Oryza sativa RHD3 – Protein ROOT HAIR DEFECTIVE 3

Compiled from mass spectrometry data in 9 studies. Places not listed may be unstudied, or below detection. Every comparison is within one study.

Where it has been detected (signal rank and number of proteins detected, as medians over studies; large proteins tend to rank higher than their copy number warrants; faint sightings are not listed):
• seed  no. 550 of 6000 (1 study)
• seedling  no. 550 of 4200 (1 study)
• leaf  no. 990 of 6800 (6 studies, 630 to 2800)
• shoot (Oryza sativa with Rhizoctonia solani)  no. 790 of 4300 (1 study)
• shoot  no. 800 of 4300 (1 study)
• anther  no. 690 of 1700 (1 study)
• leaf (Oryza sativa with Magnaporthe oryzae)  no. 1100 of 2300 (1 study)

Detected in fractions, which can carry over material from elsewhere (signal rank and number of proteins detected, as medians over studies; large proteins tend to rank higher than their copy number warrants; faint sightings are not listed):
• shoot, extracellular vesicles  no. 390 of 3900 (1 study)
• shoot, extracellular vesicles (Oryza sativa with Rhizoctonia solani)  no. 610 of 3300 (1 study)

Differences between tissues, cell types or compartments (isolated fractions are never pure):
• seed vs leaf — Oryza sativa — 1.7x higher (n=3)